## Headspace volatiles of Curcuma petiolata rhizome from Indonesia

Curcuma petiolata is a ginger-family plant grown in Indonesia, better known elsewhere as an ornamental. Its rhizome was sliced and warmed in a sealed vial. The headspace volatiles were collected on a solid-phase microextraction fibre and identified by gas chromatography–mass spectrometry.

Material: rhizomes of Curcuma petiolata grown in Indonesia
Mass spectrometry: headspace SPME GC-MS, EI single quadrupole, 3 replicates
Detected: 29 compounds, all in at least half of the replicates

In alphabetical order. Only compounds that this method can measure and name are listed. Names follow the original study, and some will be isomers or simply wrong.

2-Heptanol
2-Nonanone
2-Octanol
4a,8-Dimethyl-2-(prop-1-en-2-yl)-1,2,3,4,4a,5,6,7-octahydronaphthalene
alpha-Guaiene
alpha-Muurolene
alpha-Pinene
alpha-Terpineol
Aristolene
Azulene, 1,2,3,5,6,7,8,8a-octahydro-1,4-dimethyl-7-(1-methylethenyl)-
beta-Myrcene
beta-Pinene
Borneol
Camphene
Camphor
Caryophyllene
Copaene
Cyclohexane, 1-ethenyl-1-methyl-2,4-bis(1-methylethenyl)-
Eucalyptol
gamma-Muurolene
Germacrene D
Isoborneol
Isoledene
Limonene
Naphthalene, 1,2,3,5,6,7,8,8a-octahydro-1,8a-dimethyl-7-(1-methylethenyl)-
Naphthalene, 2,3,4,4a,5,6-hexahydro-1,4a-dimethyl-7-(1-methylethyl)-
Selina-3,7(11)-diene
Thujone
Tricyclene

The list combines monoterpenes of the camphor and borneol type with a broad set of sesquiterpene hydrocarbons, including germacrene D, caryophyllene, copaene, alpha-guaiene and aristolene. Short-chain 2-heptanol, 2-octanol and 2-nonanone are also present. Sesquiterpene assignments come from library matching and may confuse isomers.